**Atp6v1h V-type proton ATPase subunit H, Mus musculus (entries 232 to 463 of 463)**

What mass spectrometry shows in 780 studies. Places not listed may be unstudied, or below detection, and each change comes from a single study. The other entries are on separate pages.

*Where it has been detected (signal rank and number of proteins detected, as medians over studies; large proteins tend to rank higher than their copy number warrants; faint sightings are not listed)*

- E0771 cells: rank 2100 of 6000 (1 study)
- hippocampal graft (Homo sapiens with Mus musculus): rank 2400 of 7600 (1 study)
- rectus femoris muscle: rank 1400 of 2700 (1 study)
- kidney abscess (Mus musculus with Staphylococcus aureus): rank 1200 of 2100 (1 study)
- preMegE bone marrow progenitors: rank 1800 of 4200 (1 study)
- colon epithelium (Mus musculus with Citrobacter rodentium): rank 2200 of 6300 (1 study)
- colon: rank 1700 of 3900 (9 studies, middle half 1500 to 2100)
- ileum: rank 2100 of 6100 (1 study)
- head: rank 2100 of 5800 (1 study)
- liver: rank 1900 of 4900 (79 studies, middle half 1600 to 2400)
- preCFU-E bone marrow progenitors: rank 1800 of 4400 (1 study)
- kidney medullary cells: rank 1800 of 4200 (1 study)
- spleen B cells: rank 2100 of 5900 (2 studies, 2000 to 2300)
- skin: rank 1400 of 2600 (4 studies, 1200 to 2200)
- neocortex: rank 2000 of 5100 (1 study)
- cecum: rank 1800 of 4200 (1 study)
- Th17 cells: rank 1900 of 4600 (2 studies, 1300 to 2500)
- forepaw: rank 1700 of 3500 (1 study)
- bone marrow inflammatory monocytes: rank 2300 of 6700 (1 study)
- blood plasma: rank 1400 of 2400 (1 study)
- cortical GFP-negative cells: rank 1800 of 3900 (2 studies, 1500 to 2200)
- forearm bone: rank 2400 of 6400 (1 study)
- T-cell blasts: rank 1900 of 4100 (1 study)
- ovary: rank 2500 of 6900 (2 studies, 1900 to 3100)
- ear dermis: rank 1300 of 2000 (1 study)
- MEF cells: rank 2200 of 5100 (1 study)
- bone marrow pro/pre-B cells: rank 1900 of 4200 (1 study)
- RIL-175 cells: rank 1300 of 1900 (1 study)
- back skin dermis: rank 1300 of 1900 (1 study)
- calvaria: rank 2100 of 4600 (1 study)
- intestinal epithelial cells: rank 2600 of 7300 (1 study)
- cerebral microvessels: rank 1500 of 2300 (1 study)
- diaphragm: rank 2400 of 6100 (1 study)
- fibroblasts: rank 2500 of 6400 (2 studies, 2100 to 2800)
- jejunum: rank 2300 of 5400 (3 studies, 1800 to 3400)
- mesangial cells: rank 1800 of 3500 (1 study)
- naive CD8+ T cells: rank 2100 of 4700 (2 studies, 1800 to 2500)
- femur: rank 2500 of 6200 (1 study)
- mammary xenograft tumor (Homo sapiens with Mus musculus): rank 2800 of 8100 (1 study)
- spleen T cells: rank 1800 of 3300 (1 study)
- pre-B cells: rank 1700 of 3000 (2 studies)
- right ventricle: rank 2300 of 5100 (1 study)
- T cells: rank 2500 of 6100 (3 studies, 1900 to 3800)
- intestine: rank 2800 of 7600 (3 studies, 2500 to 3000)
- pluripotent stem cells: rank 2700 of 7000 (1 study)
- calvarial osteoblasts: rank 2200 of 4800 (1 study)
- marginal zone B cells: rank 2300 of 4900 (1 study)
- splenic marginal zone B cells: rank 2300 of 4900 (1 study)
- mIMCD-3 cells: rank 2400 of 5100 (2 studies, 2300 to 2400)
- pelvis: rank 2600 of 6100 (1 study)
- aorta: rank 2200 of 4400 (3 studies, 1900 to 3300)
- retinal progenitor cells: rank 2300 of 4700 (1 study)
- prostate: rank 1900 of 3100 (2 studies)
- primary hepatocytes: rank 2400 of 4900 (2 studies, 1700 to 3100)
- hepatocytes: rank 2400 of 4900 (4 studies, 970 to 3000)
- heart left ventricle: rank 2400 of 5000 (3 studies, 2400 to 2600)
- CGR8 cells: rank 2700 of 6000 (1 study)
- pancreatic cancer cells: rank 3000 of 7100 (1 study)
- Hoxb8-FL cells: rank 1800 of 2600 (1 study)
- cerebrospinal fluid: rank 1900 of 2800 (1 study)
- small cell lung cancer cells: rank 2700 of 5700 (1 study)
- small intestine epithelium: rank 2300 of 4200 (2 studies, 2100 to 2600)
- heart: rank 2500 of 4800 (15 studies, middle half 2200 to 2900)
- cardiac outflow tract: rank 2900 of 6200 (1 study)
- small intestine: rank 2900 of 6000 (2 studies, 2200 to 3500)
- lineage-negative bone marrow cells: rank 2400 of 4000 (1 study)
- right atrium: rank 2800 of 5500 (2 studies, 2500 to 3100)
- left atrium: rank 2800 of 5300 (2 studies, 2700 to 2900)
- cardiomyocytes: rank 2900 of 5800 (2 studies, 2400 to 3500)
- soleus muscle: rank 2800 of 4800 (5 studies, 1500 to 3100)
- naive CD4+ T cells: rank 2500 of 3800 (2 studies, 2100 to 2800)
- CLU177 cells: rank 2600 of 4100 (1 study)
- skeletal muscle: rank 2500 of 3800 (5 studies, 750 to 3800)
- Pfa1 cells: rank 2700 of 4100 (1 study)
- primary myoblasts: rank 3000 of 5000 (2 studies, 2400 to 3600)
- KP-1 cells: rank 2500 of 3600 (1 study)
- left ventricle: rank 3000 of 4900 (3 studies, 2500 to 3700)
- gastrocnemius muscle: rank 2700 of 4100 (3 studies, 2400 to 2800)
- muscle stem cells: rank 3300 of 5900 (2 studies, 3200 to 3300)
- colon (Mus musculus with Citrobacter rodentium): rank 3200 of 4700 (1 study)
- hepatoma cells: rank 4600 of 8600 (1 study)

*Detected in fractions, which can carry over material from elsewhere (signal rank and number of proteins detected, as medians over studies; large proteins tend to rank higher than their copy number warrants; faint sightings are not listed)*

- cortical neuron neurites, neurites: rank 120 of 4500 (1 study)
- hippocampus, cytosol: rank 170 of 7800 (1 study)
- kidney, integral membranes: rank 84 of 1700 (1 study)
- hippocampus, FACS-sorted mossy fiber synaptosomes: rank 110 of 2400 (1 study)
- cerebral cortex, cytosol: rank 200 of 8200 (1 study)
- brain, synaptic vesicles: rank 130 of 3100 (1 study)
- RAW264.7 cells, phagosomes: rank 120 of 2800 (1 study)
- hippocampus, synaptic membranes: rank 140 of 2900 (1 study)
- cerebral cortex, synaptosomes: rank 230 of 6400 (2 studies, 220 to 240)
- striatum synaptosomes, synaptosomes: rank 150 of 2500 (1 study)
- prefrontal cortex, synaptic membranes: rank 170 of 3100 (1 study)
- cerebellum, synaptic membranes: rank 160 of 3000 (1 study)
- cerebral cortex, synaptoneurosomes: rank 240 of 5500 (2 studies, 200 to 280)
- bone marrow-derived macrophages, phagosomes: rank 160 of 2100 (1 study)
- brain, membranes: rank 210 of 3900 (3 studies, 170 to 290)
- cerebral cortex, synaptic fraction: rank 150 of 1700 (1 study)
- cortical neuron soma, soma: rank 290 of 5800 (1 study)
- hippocampus, synaptosomes: rank 240 of 3900 (6 studies, 87 to 490)
- spinal cord, insoluble fraction: rank 240 of 3800 (1 study)
- brain, synaptosomes: rank 170 of 1800 (1 study)
- retina, membranes: rank 210 of 2600 (2 studies, 140 to 280)
- synaptosomes: rank 200 of 2300 (2 studies, 190 to 210)
- brain, synaptoneurosomes: rank 290 of 4300 (1 study)
- cortical neurons, membranes: rank 200 of 1900 (1 study)
- inferior colliculus, synaptosome-enriched P2 fraction: rank 310 of 4700 (1 study)
- kidney, extracted fraction: rank 230 of 2300 (1 study)
- brain, amyloid plaques: rank 120 of 610 (1 study)
- striatum, synaptic membranes: rank 270 of 2700 (2 studies, 210 to 330)
- striatum, extracellular vesicles: rank 150 of 790 (1 study)
- hippocampus, P2 membrane fraction: rank 290 of 2900 (1 study)
- forebrain, integral membranes: rank 240 of 1900 (1 study)
- MH-S cells, extracellular vesicles: rank 400 of 4300 (1 study)
- striatum, synaptosomes: rank 550 of 7800 (1 study)
- striatum, synaptic mitochondria: rank 200 of 1000 (1 study)
- bone marrow, cytoplasm: rank 590 of 7300 (1 study)
- hippocampus, soluble fraction: rank 260 of 1500 (1 study)
- brain, extracellular vesicles: rank 290 of 1600 (4 studies, 160 to 320)
- brain, mitochondria: rank 390 of 2400 (3 studies, 290 to 460)
- cancer-associated fibroblasts, culture medium: rank 480 of 3400 (1 study)
- cerebellar neurons, axons: rank 310 of 1100 (1 study)
- retina photoreceptor segments, photoreceptor segments: rank 530 of 3000 (1 study)
- brain microvessels, microvascular fragments: rank 980 of 9100 (1 study)
- bone marrow-derived dendritic cells, phagosomes: rank 510 of 2300 (1 study)
- macrophages, ribosomes: rank 420 of 1400 (1 study)
- bone marrow, membranes: rank 1000 of 8500 (1 study)
- retina outer nuclear layer, outer nuclear layer: rank 700 of 3200 (1 study)
- GT1-7 cells, light organelle pellet: rank 770 of 3500 (1 study)
- liver, cytoplasm: rank 1100 of 6600 (1 study)
- C2C12 cells, nucleus: rank 1000 of 5800 (1 study)
- frontal cortex, synaptosomes: rank 740 of 3000 (1 study)
- primary myoblasts, cytoplasm: rank 860 of 3800 (1 study)
- SCLC cells, extracellular vesicles: rank 670 of 2300 (1 study)
- kidney, nuclear extract: rank 1200 of 7200 (1 study)
- hepatic stellate cells, membranes: rank 940 of 3900 (1 study)
- brain and spinal cord, myelin: rank 1000 of 4400 (1 study)
- small intestinal epithelial cells, membranes: rank 1300 of 6400 (1 study)
- gonadal white adipocytes, culture medium: rank 1400 of 6900 (1 study)
- stem cells, chromatin: rank 1200 of 4600 (1 study)
- mesothelial cells, cytosol: rank 1300 of 4200 (1 study)
- brain endothelial cells, extracellular vesicles: rank 1400 of 4900 (1 study)
- mesothelial cells, membranes: rank 1600 of 6000 (1 study)

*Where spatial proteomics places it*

- plasma membrane (UniProt gives cytoplasmic vesicle and clathrin-coated vesicle membrane): cortical neurons
- cytoplasm: liver

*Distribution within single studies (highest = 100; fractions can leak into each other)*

- kidney 100, brain 64, liver 20
- kidney 100, spleen 41, lung 38, thymus 28
- BV-2 cells 100, cultured microglia 76, microglia 10
- kidney 100, brain 100, liver 26
- brain 100, kidney 36, bone marrow 14, lung 13, down to heart 2
- dorsal spinal cord 100, sciatic nerve 40, paw skin 32, dorsal root ganglion 25
- fractions of neural stem cells: cytosol 100, whole 58, nucleus 19
- cone photoreceptors 100, rod photoreceptors 69, retina 41
- fractions of 4T1 cells: 2800 g pellet 100, large extracellular vesicles 77, blebbisomes 68, small extracellular vesicles 47, down to motile vesicles 20

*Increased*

- secreted proteins in concentrated culture supernatant of mouse 9091 pancreatic cancer cells | trametinib plus nintedanib (3 days) vs untreated | 2.8-fold (n=3)
- secreted proteins in concentrated culture supernatant of mouse 9091 pancreatic cancer cells | trametinib plus nintedanib (7 days) vs untreated | 3.6-fold (n=3)
- aorta arch of adult male Ldlr-/- mice | high-fat diet vs normal chow diet | 3.2-fold (n=5)
- aorta of Ldlr-deficient mice | high-fat diet vs regular chow diet, 3 months | 2.7-fold (n=4)
- aorta of Ldlr-deficient mice | high-fat diet vs regular chow diet, 6 months | 5.7-fold (n=4)
- single pre-implantation mouse embryos | mTOR inhibitor (5 days) vs normal E4.5 | 1.7-fold (n=4)
- membrane fraction of bone marrow cells from INR leukemic mice co-cultured with bone marrow endothelial cells | Compound 27 Elovl1 inhibitor (7 days) vs vehicle | 2-fold (n=3)
- brain of C57BL/6J mice | 4 weeks vs 1 week of age | 2.2-fold (n=9)
- immortalized mouse embryonic fibroblasts | Lonp1 siRNA knockdown (48 h) vs non-targeting siRNA | 1.5-fold (n=3)
- immortalized mouse embryonic fibroblasts | Clpp knockout plus Lonp1 knockdown vs control | 1.9-fold (n=3)
- epididymal visceral white adipose tissue of mice | 8 weeks high-fat diet vs 8 weeks regular chow | 2.6-fold (n=5)
- epididymal visceral white adipose tissue of mice | 4 weeks high-fat diet then 4 weeks chow vs 8 weeks regular chow | 2.7-fold (n=5)
- medium conditioned for 24 h by gonadal white adipose tissue adipocytes from high-fat-diet-fed mice | medium from Atg7 knockout adipocytes vs medium from wild type adipocytes, both on high-fat diet | 2-fold (n=4)
- heart tissue of mice | heterozygous Chchd10 mutant knock-in vs wild type | 1.5-fold (n=4)
- mouse Hepa1-6 hepatoma cells | 6-AN/Cys@ZIF-8 (24 h) vs untreated | 1.7-fold (n=4)
- neutrophils differentiated from mouse Hoxb8 cells for 4 days vs mouse Hoxb8 cell-derived progenitors, before differentiation | day 4 neutrophils vs day 0 progenitors, control cells | 3.5-fold (n=3)
- kidney of C57BL/6J mice | 4 weeks vs 1 week of age | 2.2-fold (n=10)
- liver of BALB/c nude mice | SEKI melanoma xenograft cachexia vs tumour-free controls, females | 1.7-fold (n=2)
- liver of BALB/c nude mice | SEKI melanoma xenograft cachexia vs tumour-free controls, males | 1.4-fold (n=2)
- livers of adult female mice after 24 h fasting | hepatocyte Tsc1 knockout vs wild type | 1.4-fold (n=4)
- livers of adult female mice after 24 h fasting | hepatocyte Tsc1 knockout with RagA GTP vs wild type | 1.4-fold (n=4)
- liver of mice | liver-specific Lonp1 knockout vs wild type | 1.7-fold (n=3)
- matrix vesicles isolated from extracellular matrix of MC3T3-E1 mouse osteoblast cultures | day 21 vs day 7 of osteogenic differentiation | 1.9-fold (n=3)
- mouse embryonic fibroblast (MEF) cells | osmotic stress (sucrose 450 mosm/L, 24 h) vs control medium, both mock transfected | 1.8-fold (n=5)
- mouse embryonic fibroblast (MEF) cells | osmotic stress (sucrose 450 mosm/L, 24 h) vs control medium, both Bpgm knockdown | 2-fold (n=5)
- CD11b-positive microglia isolated from cerebrum of mice | APP NL-G-F knock-in vs wild type, 12 months old | 1.5-fold (n=3)
- acutely isolated (CD11b MACS) microglia from mice | Cln3Δex7/8 homozygous vs control, at 12 months of age | 1.6-fold (n=4)
- oocyte-like cells (mini-oocytes) induced in culture from mouse embryonic stem cells vs fully grown oocytes collected from ovaries of mice | 4F mini-oocytes (day 21) vs in vivo fully grown oocytes | 1.6-fold (n=3)
- neocortex lysate of CD-1 mice | E15.5 vs E14 | 1.8-fold (n=3)
- neural stem cells differentiated in culture from mouse E14 embryonic stem cells | Mettl9 knockout vs wild type | 1.7-fold (n=3)
- mouse NIH-3T3 fibroblasts | valinomycin with oleic acid vs valinomycin alone | quantified only in Valinomycin + oleic acid (n=3)
- pancreatic islets of female mice | beta-cell Vps41 knockout vs floxed control | 1.6-fold (n=3)
- RAW264.7-Dox-Cas9 mouse macrophage cells with Cas9 induced by doxycycline | Psmb7 knockout vs ROSA control knockout, untreated | 1.7-fold (n=3)
- testis of 11-month-old male mice | human aromatase overexpression (AROM+) vs wild type | 1.6-fold (n=3)
- visceral white adipose tissue of adult male C57BL/6 mice | high-fat diet vs control diet | 1.7-fold (n=6)

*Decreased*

- EpCAM+ colonic epithelial cells sorted from distal colon of C57BL/6 mice | wild-type C. rodentium-attached cells (6 dpi) vs uninfected | 1.3-fold (n=3)
- mouse E14Tg2a embryonic stem cells | serum/LIF steady state vs 2iL ground state | 1.6-fold (n=3)
- organic phase (non-RNA-bound) protein fraction (OOPS) of mouse iKras pancreatic ductal adenocarcinoma cells | Kras G12D induction (doxycycline 24 h) vs uninduced | 1.7-fold (n=8)
- kidney of adult mice | unilateral ureteral obstruction vs sham operation | 3.3-fold (n=5)
- kidney of mice with hepatocyte-specific Uox deletion and control mice | liver-specific Uox knockout vs control | 1.6-fold (n=6)
- purified monocytic myeloid-derived suppressor cells differentiated ex vivo from bone marrow of C57BL/6 mice vs ex vivo differentiated bone marrow-derived myeloid cells of C57BL/6 mice cultured in B16F0-MCSF conditioned medium | monocytic MDSC vs TAM | 3.4-fold (n=3)

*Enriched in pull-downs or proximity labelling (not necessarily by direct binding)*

- streptavidin pull-downs of biotin-tetrazine clicked proteins from mouse DC2.4 dendritic cells | 10 µM sterculic acid vs vehicle, no LPS | 2.8-fold (n=3)
- streptavidin pull-downs of biotin-tetrazine clicked proteins from mouse DC2.4 dendritic cells | 10 µM sterculic acid vs vehicle, both after 100 ng/mL LPS for 24 h | 3.1-fold (n=3)
- anti-HA pull-downs from SV40-immortalized mouse embryonic fibroblasts | HA-ATP6V1B2 pull-down vs empty vector control | 16-fold (n=4)
- anti-HA pull-downs from immortalized mouse embryonic fibroblasts | LysoTag lysosome IP vs mock IP, wild-type VPS35 | 21-fold (n=6)
- anti-HA pull-downs from immortalized mouse embryonic fibroblasts | LysoTag lysosome IP vs mock IP, VPS35 D620N | 28-fold (n=6)
- anti-HA pull-downs from homozygous VPS35 D620N knock-in mouse embryonic fibroblasts | LysoTag lysosome IP vs mock IP | 14-fold (n=6)
- benzonase-treated chromatin immunoprecipitates from formaldehyde-crosslinked liver of C57BL/6N mice | PROX1 pull-down vs IgG control, with benzonase | quantified only in PROX1 (n=4)
- streptavidin pull-downs from medial forebrain bundle of adult mice with APEX2 expressed in dopaminergic neurons | APEX2 labeling vs APEX2-negative control | 2.7-fold (n=4)
- anti-HA lysosome immunoprecipitates from mouse Neuro-2a neuroblastoma cells | TMEM192-3xHA anti-HA LysoIP vs untagged background, cells without human APOE | 19-fold (n=3)
- anti-HA lysosome immunoprecipitates from mouse Neuro-2a neuroblastoma cells | TMEM192-3xHA anti-HA LysoIP vs untagged background, cells expressing human APOE3 | 19-fold (n=3)
- anti-HA lysosome immunoprecipitates from mouse Neuro-2a neuroblastoma cells | TMEM192-3xHA anti-HA LysoIP vs untagged background, cells expressing human APOE4 | 25-fold (n=3)
- Cplx4 peptide affinity purifications from detergent extracts of adult mouse retina | wild-type Cplx4 peptide pull-down vs SNARE-binding-deficient mutant Cplx4 peptide pull-down | 4.1-fold (n=6, technical repeats)
- streptavidin pull-downs from striatum of adult mice with APEX2 expressed in dopaminergic neurons | APEX2 labeling vs APEX2-negative control | 17-fold (n=4)

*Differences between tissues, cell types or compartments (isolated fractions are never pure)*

- extracellular vesicles from mouse 4T1 breast cancer cells | MoVes vs small EVs | 2.1-fold lower (n=3)
- extracellular vesicles from mouse 4T1 breast cancer cells | MoVes vs large EVs | 4.4-fold lower (n=3)
- Mus musculus | brain capillary fraction vs whole brain lysate | 5.1-fold lower (n=4)
- Mus musculus | isolated brain endothelial cells vs full brain tissue | 4.8-fold lower (n=4)
- Mus musculus | cTECs vs mTECs | 1.3-fold higher (n=3)
- Mus musculus | dorsal spinal cord vs dorsal root ganglia | 3.9-fold higher (n=6)
- Mus musculus | kidney vs brain | 1.5-fold higher (n=2)
- Mus musculus nuclear extract | kidney vs liver, ZT4 | 9.8-fold higher (n=3)
- Mus musculus nuclear extract | kidney vs liver, ZT7 | 8.8-fold higher (n=3)
- Mus musculus nuclear extract | kidney vs liver, ZT10 | 11-fold higher (n=3)
- Mus musculus | abscess vs cortex, 4 days post infection | 3.3-fold lower (n=3)
- Mus musculus | liver vs kidney | 1.4-fold lower (n=4)
- Mus musculus | liver vs brain | 3.2-fold lower (n=2)
- Mus musculus | liver vs brain | 3.8-fold lower (n=2)
- Mus musculus | lung vs kidney | 3.1-fold lower (n=3)
- Mus musculus nuclear extract | lung vs liver, ZT7 | 2-fold higher (n=3)
- Mus musculus | mesangial cells vs endothelial cells | 1.5-fold lower (n=5)
- mouse neural stem cells | nucleus vs whole cell input | 3.2-fold lower (n=4)
- mouse neural stem cells | nucleus vs cytosol | 5.5-fold lower (n=4)
- Mus musculus | outer nuclear layer vs photoreceptor segments, in control mice | 1.6-fold lower (n=6)
- Mus musculus T-cell blasts | exosomes vs parental cell lysate | 8.6-fold lower (n=3)
- Mus musculus | thymus vs spleen | 1.6-fold lower (n=3)

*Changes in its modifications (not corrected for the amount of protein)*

- Y388 phosphorylation (Q8BVE3): quiescent primary lung fibroblasts from mice, grown to confluence in culture | 450 mOsm/l medium vs 350 mOsm/l control, both at 37 °C | 3.1-fold lower (n=2)
- Y388 phosphorylation (Q8BVE3): quiescent primary lung fibroblasts from mice, grown to confluence in culture | 32 °C vs 37 °C, both in 350 mOsm/l medium | 2.8-fold lower (n=2)
- Y388 phosphotyrosine (Q8BVE3): mouse NMuMG mammary epithelial cells stably expressing the indicated construct | Fgfr2 lacking exon 18 vs full-length Fgfr2 | 3.1-fold higher (n=3)